# Cricetulus griseus I79_019629 – Carboxylic ester hydrolase

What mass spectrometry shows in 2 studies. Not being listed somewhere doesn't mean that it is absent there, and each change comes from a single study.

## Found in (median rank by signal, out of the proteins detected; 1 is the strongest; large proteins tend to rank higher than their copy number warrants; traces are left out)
CHO-K1GS cells; no. 990 of 4700 (1 study)
CHO-K1 cells; no. 2400 of 5000 (2 studies, 2000 to 2700)

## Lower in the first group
non-antibody-producing CHO-K1GS cells grown in shake-flask culture | stationary phase (168 h) vs exponential growth phase (96 h) | 1.5x (n=4)